rplF (Large ribosomal subunit protein uL6), Pseudomonas putida [Q88QM0]

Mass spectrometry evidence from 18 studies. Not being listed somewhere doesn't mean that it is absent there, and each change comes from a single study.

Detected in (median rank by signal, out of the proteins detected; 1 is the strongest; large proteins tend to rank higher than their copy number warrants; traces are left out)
cultured cells; #53 of 2000 (17 studies, middle half 36 to 63)

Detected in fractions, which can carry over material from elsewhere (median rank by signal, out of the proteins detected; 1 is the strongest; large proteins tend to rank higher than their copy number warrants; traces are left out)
cultured cells, membranes; #60 of 2400 (1 study)

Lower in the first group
2-aminoethylphosphonate as sole phosphorus source vs low phosphate [membrane-enriched fraction of cultured Pseudomonas putida BIRD-1 ΔaepXVW mutant cells]: 1.7-fold (n=3)
CRISPRi of PP_0812, PP_0815 vs control strain [Pseudomonas putida KT2440 isoprenol-producing CRISPRi strains]: 1.8-fold (n=3)
CRISPRi of PP_0813, PP_0815, PP_1317 vs control strain [Pseudomonas putida KT2440 isoprenol-producing CRISPRi strains]: 1.6-fold (n=3)
CRISPRi PP_0368+PP_0751+PP_0812+PP_0815 vs control strain [Pseudomonas putida KT2440 CRISPRi strains engineered for isoprenol production]: 1.6-fold (n=3)
CRISPRi PP_0368+PP_0812+PP_0813+PP_0815 vs control strain [Pseudomonas putida KT2440 CRISPRi strains engineered for isoprenol production]: 1.5-fold (n=3)
CRISPRi PP_0751+PP_0815+PP_4189 vs control strain [Pseudomonas putida KT2440 CRISPRi strains engineered for isoprenol production]: 1.5-fold (n=3)
CRISPRi PP_0812+PP_0815+PP_4189 vs control strain [Pseudomonas putida KT2440 CRISPRi strains engineered for isoprenol production]: 1.5-fold (n=3)
CRISPRi PP_0813+PP_0814+PP_0815 vs control strain [Pseudomonas putida KT2440 CRISPRi strains engineered for isoprenol production]: 2.1-fold (n=3)